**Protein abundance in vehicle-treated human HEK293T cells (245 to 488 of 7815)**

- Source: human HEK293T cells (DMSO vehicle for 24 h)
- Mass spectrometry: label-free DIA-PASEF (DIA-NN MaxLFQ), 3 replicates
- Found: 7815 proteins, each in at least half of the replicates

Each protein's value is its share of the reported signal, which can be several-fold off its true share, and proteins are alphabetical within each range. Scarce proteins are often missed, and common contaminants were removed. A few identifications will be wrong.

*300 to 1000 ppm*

| gene | protein id | description |
| --- | --- | --- |
| AARS1 | P49588 | Alanine--tRNA ligase, cytoplasmic |
| ABCD3 | P28288 | ATP-binding cassette sub-family D member 3 |
| ACADM | P11310 | Medium-chain specific acyl-CoA dehydrogenase, mitochondrial |
| ACO2 | Q99798 | Aconitate hydratase, mitochondrial |
| ACOT7 | O00154 | Cytosolic acyl coenzyme A thioester hydrolase |
| ADSS2 | P30520 | Adenylosuccinate synthetase isozyme 2 |
| AIFM1 | O95831 | Apoptosis-inducing factor 1, mitochondrial |
| AK4 | P27144 | Adenylate kinase 4, mitochondrial |
| ALDH2 | P05091 | Aldehyde dehydrogenase, mitochondrial |
| AMOT | Q4VCS5 | Angiomotin |
| ANP32A | P39687 | Acidic leucine-rich nuclear phosphoprotein 32 family member A |
| ANP32E | Q9BTT0 | Acidic leucine-rich nuclear phosphoprotein 32 family member E |
| ANXA2 | P07355 | Annexin A2 |
| ANXA6 | P08133 | Annexin A6 |
| AP2A1 | O95782 | AP-2 complex subunit alpha-1 |
| API5 | Q9BZZ5 | Apoptosis inhibitor 5 |
| APRT | P07741 | Adenine phosphoribosyltransferase |
| ARPC4 | P59998 | Actin-related protein 2/3 complex subunit 4 |
| ATAD3B | Q5T9A4 | ATPase family AAA domain-containing protein 3B |
| ATIC | P31939 | Bifunctional purine biosynthesis protein ATIC |
| ATP1A1 | P05023 | Sodium/potassium-transporting ATPase subunit alpha-1 |
| ATP1B3 | P54709 | Sodium/potassium-transporting ATPase subunit beta-3 |
| ATP5PO | P48047 | ATP synthase peripheral stalk subunit OSCP, mitochondrial |
| BCLAF1 | Q9NYF8 | Bcl-2-associated transcription factor 1 |
| BLMH | Q13867 | Bleomycin hydrolase |
| CAD | P27708 | Multifunctional protein CAD |
| CAND1 | Q86VP6 | Cullin-associated NEDD8-dissociated protein 1 |
| CAP1 | Q01518 | Adenylyl cyclase-associated protein 1 |
| CFL1 | P23528 | Cofilin-1 |
| CIRBP | Q14011 | Cold-inducible RNA-binding protein |
| CLNS1A | P54105 | Methylosome subunit pICln |
| COPA | P53621 | Coatomer subunit alpha |
| COPB1 | P53618 | Coatomer subunit beta |
| CORO1C | Q9ULV4 | Coronin-1C |
| CPNE3 | O75131 | Copine-3 |
| CRABP2 | P29373 | Cellular retinoic acid-binding protein 2 |
| CTSD | P07339 | Cathepsin D |
| CYB5B | O43169 | Cytochrome b5 type B |
| CYB5R3 | P00387 | NADH-cytochrome b5 reductase 3 |
| CYCS | P99999 | Cytochrome c |
| DARS2 | Q6PI48 | Aspartate--tRNA ligase, mitochondrial |
| DDB1 | Q16531 | DNA damage-binding protein 1 |
| DDX18 | Q9NVP1 | ATP-dependent RNA helicase DDX18 |
| DDX46 | Q7L014 | Probable ATP-dependent RNA helicase DDX46 |
| DHX15 | O43143 | ATP-dependent RNA helicase DHX15 |
| DLAT | P10515 | Dihydrolipoyllysine-residue acetyltransferase component of pyruvate dehydrogenase complex, mitochondrial |
| DLD | P09622 | Dihydrolipoyl dehydrogenase, mitochondrial |
| DRG1 | Q9Y295 | Developmentally-regulated GTP-binding protein 1 |
| DYNC1H1 | Q14204 | Cytoplasmic dynein 1 heavy chain 1 |
| ECHS1 | P30084 | Enoyl-CoA hydratase, mitochondrial |
| EEF1D | P29692 | Elongation factor 1-delta |
| EFTUD2 | Q15029 | 116 kDa U5 small nuclear ribonucleoprotein component |
| EIF3A | Q14152 | Eukaryotic translation initiation factor 3 subunit A |
| EIF3B | P55884 | Eukaryotic translation initiation factor 3 subunit B |
| EIF3E | P60228 | Eukaryotic translation initiation factor 3 subunit E |
| EIF3F | O00303 | Eukaryotic translation initiation factor 3 subunit F |
| EIF3I | Q13347 | Eukaryotic translation initiation factor 3 subunit I |
| EIF3K | Q9UBQ5 | Eukaryotic translation initiation factor 3 subunit K |
| EIF4A3 | P38919 | Eukaryotic initiation factor 4A-III |
| EIF4G1 | Q04637 | Eukaryotic translation initiation factor 4 gamma 1 |
| EIF5 | P55010 | Eukaryotic translation initiation factor 5 |
| EIF5B | O60841 | Eukaryotic translation initiation factor 5B |
| EIF6 | P56537 | Eukaryotic translation initiation factor 6 |
| ELAVL1 | Q15717 | ELAV-like protein 1 |
| EPB41L3 | Q9Y2J2 | Band 4.1-like protein 3 |
| EPRS1 | P07814 | Bifunctional glutamate/proline--tRNA ligase |
| ESD | P10768 | S-formylglutathione hydrolase |
| ETF1 | P62495 | Eukaryotic peptide chain release factor subunit 1 |
| ETFA | P13804 | Electron transfer flavoprotein subunit alpha, mitochondrial |
| FKBP10 | Q96AY3 | Peptidyl-prolyl cis-trans isomerase FKBP10 |
| FLNB | O75369 | Filamin-B |
| FUBP3 | Q96I24 | Far upstream element-binding protein 3 |
| G3BP1 | Q13283 | Ras GTPase-activating protein-binding protein 1 |
| GARS1 | P41250 | Glycine--tRNA ligase |
| GLUD1 | P00367 | Glutamate dehydrogenase 1, mitochondrial |
| GMPS | P49915 | GMP synthase [glutamine-hydrolyzing] |
| GNAS | P63092 | Guanine nucleotide-binding protein G(s) subunit alpha isoforms short |
| GNB2 | P62879 | Guanine nucleotide-binding protein G(I)/G(S)/G(T) subunit beta-2 |
| GOT2 | P00505 | Aspartate aminotransferase, mitochondrial |
| GPI | P06744 | Glucose-6-phosphate isomerase |
| H2AC21 | Q8IUE6 | Histone H2A type 2-B |
| H2AZ1/H2AZ2 | P0C0S5 | Histone H2A.Z |
| HADHA | P40939 | Trifunctional enzyme subunit alpha, mitochondrial |
| HADHB | P55084 | Trifunctional enzyme subunit beta, mitochondrial |
| HDAC2 | Q92769 | Histone deacetylase 2 |
| HNRNPF | P52597 | Heterogeneous nuclear ribonucleoprotein F |
| HNRNPH3 | P31942 | Heterogeneous nuclear ribonucleoprotein H3 |
| HSD17B10 | Q99714 | 3-hydroxyacyl-CoA dehydrogenase type-2 |
| HSD17B4 | P51659 | Peroxisomal multifunctional enzyme type 2 |
| HSPA4 | P34932 | Heat shock 70 kDa protein 4 |
| HYOU1 | Q9Y4L1 | Hypoxia up-regulated protein 1 |
| IDH2 | P48735 | Isocitrate dehydrogenase [NADP], mitochondrial |
| ISYNA1 | Q9NPH2 | Inositol-3-phosphate synthase 1 |
| KARS1 | Q15046 | Lysine--tRNA ligase |
| KPNA2 | P52292 | Importin subunit alpha-1 |
| LAP3 | P28838 | Cytosol aminopeptidase |
| LARP1 | Q6PKG0 | La-related protein 1 |
| LARS1 | Q9P2J5 | Leucine--tRNA ligase, cytoplasmic |
| LMNB2 | Q03252 | Lamin-B2 |
| LRPPRC | P42704 | Leucine-rich PPR motif-containing protein, mitochondrial |
| LYN | P07948 | Tyrosine-protein kinase Lyn |
| MACROH2A1 | O75367 | Core histone macro-H2A.1 |
| MAPRE1 | Q15691 | Microtubule-associated protein RP/EB family member 1 |
| MCCC2 | Q9HCC0 | Methylcrotonoyl-CoA carboxylase beta chain, mitochondrial |
| MCM3 | P25205 | DNA replication licensing factor MCM3 |
| MCM4 | P33991 | DNA replication licensing factor MCM4 |
| MT-CO2 | P00403 | Cytochrome c oxidase subunit 2 |
| MTHFD1L | Q6UB35 | Monofunctional C1-tetrahydrofolate synthase, mitochondrial |
| MYDGF | Q969H8 | Myeloid-derived growth factor |
| MYH10 | P35580 | Myosin-10 |
| MYH9 | P35579 | Myosin-9 |
| NAA15 | Q9BXJ9 | N-alpha-acetyltransferase 15, NatA auxiliary subunit |
| NACA | E9PAV3 | Nascent polypeptide-associated complex subunit alpha, muscle-specific form |
| NANS | Q9NR45 | N-acetylneuraminate-9-phosphate synthase |
| NAP1L4 | Q99733 | Nucleosome assembly protein 1-like 4 |
| NDUFA13 | Q9P0J0 | NADH dehydrogenase [ubiquinone] 1 alpha subcomplex subunit 13 |
| NDUFA4 | O00483 | Cytochrome c oxidase subunit NDUFA4 |
| NDUFA9 | Q16795 | NADH dehydrogenase [ubiquinone] 1 alpha subcomplex subunit 9, mitochondrial |
| NDUFS3 | O75489 | NADH dehydrogenase [ubiquinone] iron-sulfur protein 3, mitochondrial |
| NSDHL | Q15738 | Sterol-4-alpha-carboxylate 3-dehydrogenase, decarboxylating |
| NUDT21 | O43809 | Cleavage and polyadenylation specificity factor subunit 5 |
| OLA1 | Q9NTK5 | Obg-like ATPase 1 |
| PABPC4 | Q13310 | Polyadenylate-binding protein 4 |
| PAICS | P22234 | Bifunctional phosphoribosylaminoimidazole carboxylase/phosphoribosylaminoimidazole succinocarboxamide synthetase |
| PARK7 | Q99497 | Parkinson disease protein 7 |
| PCMT1 | P22061 | Protein-L-isoaspartate(D-aspartate) O-methyltransferase |
| PDHB | P11177 | Pyruvate dehydrogenase E1 component subunit beta, mitochondrial |
| PES1 | O00541 | Pescadillo homolog |
| PGD | P52209 | 6-phosphogluconate dehydrogenase, decarboxylating |
| PPA2 | Q9H2U2 | Inorganic pyrophosphatase 2, mitochondrial |
| PPP1CA | P62136 | Serine/threonine-protein phosphatase PP1-alpha catalytic subunit |
| PPP1CC | P36873 | Serine/threonine-protein phosphatase PP1-gamma catalytic subunit |
| PPP2R1A | P30153 | Serine/threonine-protein phosphatase 2A 65 kDa regulatory subunit A alpha isoform |
| PRDX4 | Q13162 | Peroxiredoxin-4 |
| PRKCSH | P14314 | Glucosidase 2 subunit beta |
| PRKDC | P78527 | DNA-dependent protein kinase catalytic subunit |
| PRMT5 | O14744 | Protein arginine N-methyltransferase 5 |
| PRPF8 | Q6P2Q9 | Pre-mRNA-processing-splicing factor 8 |
| PRPS1 | P60891 | Ribose-phosphate pyrophosphokinase 1 |
| PSIP1 | O75475 | PC4 and SFRS1-interacting protein |
| PSMA1 | P25786 | Proteasome subunit alpha type-1 |
| PSMA2 | P25787 | Proteasome subunit alpha type-2 |
| PSMA4 | P25789 | Proteasome subunit alpha type-4 |
| PSMA5 | P28066 | Proteasome subunit alpha type-5 |
| PSMA7 | O14818 | Proteasome subunit alpha type-7 |
| PSMB2 | P49721 | Proteasome subunit beta type-2 |
| PSMB5 | P28074 | Proteasome subunit beta type-5 |
| PSMC3 | P17980 | 26S proteasome regulatory subunit 6A |
| PSMD8 | P48556 | 26S proteasome non-ATPase regulatory subunit 8 |
| PSME3 | P61289 | Proteasome activator complex subunit 3 |
| PYCR2 | Q96C36 | Pyrroline-5-carboxylate reductase 2 |
| PYGL | P06737 | Glycogen phosphorylase, liver form |
| QARS1 | P47897 | Glutamine--tRNA ligase |
| RAB5A | P20339 | Ras-related protein Rab-5A |
| RAB7A | P51149 | Ras-related protein Rab-7a |
| RAC1 | P63000 | Ras-related C3 botulinum toxin substrate 1 |
| RAD23B | P54727 | UV excision repair protein RAD23 homolog B |
| RALY | Q9UKM9 | RNA-binding protein Raly |
| RAP1A | P62834 | Ras-related protein Rap-1A |
| RARS1 | P54136 | Arginine--tRNA ligase, cytoplasmic |
| RBM3 | P98179 | RNA-binding protein 3 |
| RBM4 | Q9BWF3 | RNA-binding protein 4 |
| RBMX | P38159 | RNA-binding motif protein, X chromosome |
| RCC2 | Q9P258 | Protein RCC2 |
| RNPEP | Q9H4A4 | Aminopeptidase B |
| RNPS1 | Q15287 | RNA-binding protein with serine-rich domain 1 |
| RPA1 | P27694 | Replication protein A 70 kDa DNA-binding subunit |
| RPL11 | P62913 | Large ribosomal subunit protein uL5 |
| RPL12 | P30050 | Large ribosomal subunit protein uL11 |
| RPL13 | P26373 | Large ribosomal subunit protein eL13 |
| RPL15 | P61313 | Large ribosomal subunit protein eL15 |
| RPL17 | P18621 | Large ribosomal subunit protein uL22 |
| RPL21 | P46778 | Large ribosomal subunit protein eL21 |
| RPL24 | P83731 | Large ribosomal subunit protein eL24 |
| RPL30 | P62888 | Large ribosomal subunit protein eL30 |
| RPL37A | P61513 | Large ribosomal subunit protein eL43 |
| RPN2 | P04844 | Dolichyl-diphosphooligosaccharide--protein glycosyltransferase subunit 2 |
| RPS11 | P62280 | Small ribosomal subunit protein uS17 |
| RPS21 | P63220 | Small ribosomal subunit protein eS21 |
| RPS27 | P42677 | Small ribosomal subunit protein eS27 |
| RPS28 | P62857 | Small ribosomal subunit protein eS28 |
| RPS5 | P46782 | Small ribosomal subunit protein uS7 |
| RSL1D1 | O76021 | Ribosomal L1 domain-containing protein 1 |
| RTCB | Q9Y3I0 | RNA-splicing ligase RtcB homolog |
| RUVBL2 | Q9Y230 | RuvB-like 2 |
| SAFB | Q15424 | Scaffold attachment factor B1 |
| SAFB2 | Q14151 | Scaffold attachment factor B2 |
| SAR1A | Q9NR31 | Small COPII coat GTPase SAR1A |
| SDHA | P31040 | Succinate dehydrogenase [ubiquinone] flavoprotein subunit, mitochondrial |
| SEC63 | Q9UGP8 | Translocation protein SEC63 homolog |
| SERPINH1 | P50454 | Serpin H1 |
| SF3A1 | Q15459 | Splicing factor 3A subunit 1 |
| SF3B1 | O75533 | Splicing factor 3B subunit 1 |
| SF3B2 | Q13435 | Splicing factor 3B subunit 2 |
| SFPQ | P23246 | Splicing factor, proline- and glutamine-rich |
| SLC1A5 | Q15758 | Neutral amino acid transporter B(0) |
| SLC25A3 | Q00325 | Solute carrier family 25 member 3 |
| SLC25A6 | P12236 | ADP/ATP translocase 3 |
| SMARCA1 | P28370 | SWI/SNF-related matrix-associated actin-dependent regulator of chromatin subfamily A member 1 |
| SMU1 | Q2TAY7 | WD40 repeat-containing protein SMU1 |
| SNRNP200 | O75643 | U5 small nuclear ribonucleoprotein 200 kDa helicase |
| SNRNP70 | P08621 | U1 small nuclear ribonucleoprotein 70 kDa |
| SNRPE | P62304 | Small nuclear ribonucleoprotein E |
| SNRPF | P62306 | Small nuclear ribonucleoprotein F |
| SNU13 | P55769 | NHP2-like protein 1 |
| SRP14 | P37108 | Signal recognition particle 14 kDa protein |
| SRRM2 | Q9UQ35 | Serine/arginine repetitive matrix protein 2 |
| SRSF1 | Q07955 | Serine/arginine-rich splicing factor 1 |
| SRSF11 | Q05519 | Serine/arginine-rich splicing factor 11 |
| SRSF7 | Q16629 | Serine/arginine-rich splicing factor 7 |
| SRSF8 | Q9BRL6 | Serine/arginine-rich splicing factor 8 |
| SSB | P05455 | Lupus La protein |
| SSBP1 | Q04837 | Single-stranded DNA-binding protein, mitochondrial |
| SSR4 | P51571 | Translocon-associated protein subunit delta |
| SSRP1 | Q08945 | FACT complex subunit SSRP1 |
| STRAP | Q9Y3F4 | Serine-threonine kinase receptor-associated protein |
| SUB1 | P53999 | Activated RNA polymerase II transcriptional coactivator p15 |
| SUPT16H | Q9Y5B9 | FACT complex subunit SPT16 |
| TALDO1 | P37837 | Transaldolase |
| TARS1 | P26639 | Threonine--tRNA ligase 1, cytoplasmic |
| TKT | P29401 | Transketolase |
| TMEM33 | P57088 | Transmembrane protein 33 |
| TMEM43 | Q9BTV4 | Transmembrane protein 43 |
| TOMM40 | O96008 | Mitochondrial import receptor subunit TOM40 homolog |
| TOMM70 | O94826 | Mitochondrial import receptor subunit TOM70 |
| TOP2B | Q02880 | DNA topoisomerase 2-beta |
| TPT1 | P13693 | Translationally-controlled tumor protein |
| TRA2B | P62995 | Transformer-2 protein homolog beta |
| TUBB2B | Q9BVA1 | Tubulin beta-2B chain |
| TUBB4B | P68371 | Tubulin beta-4B chain |
| TUFM | P49411 | Elongation factor Tu, mitochondrial |
| U2SURP | O15042 | U2 snRNP-associated SURP motif-containing protein |
| UBE2M | P61081 | NEDD8-conjugating enzyme Ubc12 |
| UCHL1 | P09936 | Ubiquitin carboxyl-terminal hydrolase isozyme L1 |
| UQCRC1 | P31930 | Cytochrome b-c1 complex subunit 1, mitochondrial |
| UQCRC2 | P22695 | Cytochrome b-c1 complex subunit 2, mitochondrial |
| USP14 | P54578 | Ubiquitin carboxyl-terminal hydrolase 14 |
| VAT1 | Q99536 | Synaptic vesicle membrane protein VAT-1 homolog |
| VCP | P55072 | Transitional endoplasmic reticulum ATPase |
| WDR43 | Q15061 | WD repeat-containing protein 43 |
| WDR77 | Q9BQA1 | Methylosome protein WDR77 |
| XPO1 | O14980 | Exportin-1 |
| YARS1 | P54577 | Tyrosine--tRNA ligase, cytoplasmic |
| YWHAB | P31946 | 14-3-3 protein beta/alpha |